== Radixin (RDX) in Canis lupus ==

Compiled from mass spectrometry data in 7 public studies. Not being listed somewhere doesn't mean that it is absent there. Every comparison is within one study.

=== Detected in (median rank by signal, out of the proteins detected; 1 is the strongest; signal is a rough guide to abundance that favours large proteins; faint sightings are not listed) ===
- cerebrospinal fluid; rank 270 of 1000 (1 study)
- MDCK cells (Canis lupus familiaris with Influenza A virus); rank 330 of 1300 (1 study)
- SI-6 cells (Canis lupus familiaris with Influenza A virus); rank 360 of 1300 (1 study)
- endothelial colony-forming cells; rank 1100 of 7200 (1 study)

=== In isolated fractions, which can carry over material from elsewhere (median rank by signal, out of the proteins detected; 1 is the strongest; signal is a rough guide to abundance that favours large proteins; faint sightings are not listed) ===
- ileum, mucus; rank 120 of 3100 (1 study)
- distal colon, mucus; rank 150 of 3600 (1 study)
- proximal colon, mucus; rank 140 of 3200 (1 study)
- jejunum, mucus; rank 160 of 3500 (1 study)
- MDCK cells, extracellular vesicles; rank 67 of 570 (1 study)
- duodenum, mucus; rank 200 of 3300 (1 study)
- cecum, mucus; rank 190 of 2700 (1 study)
- cerebrospinal fluid, SEC fraction 4; rank 270 of 1100 (1 study)
- dog uterine stromal cells, extracellular vesicles; rank 390 of 2200 (1 study)

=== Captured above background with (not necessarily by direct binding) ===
- Pals1-APEX2-EGFP (0 min) vs NES-APEX2 control [streptavidin pull-downs of APEX2 proximity-labelled proteins from MDCK-II cells]: 3.1x (n=4)

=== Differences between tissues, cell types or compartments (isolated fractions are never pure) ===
- SEC fraction 3 (EV-enriched) vs intact CSF [pooled cerebrospinal fluid from dogs]: 3.5x lower (n=3)
- SEC fraction 3 vs SEC fraction 4 [pooled cerebrospinal fluid from dogs]: 5.1x lower (n=3)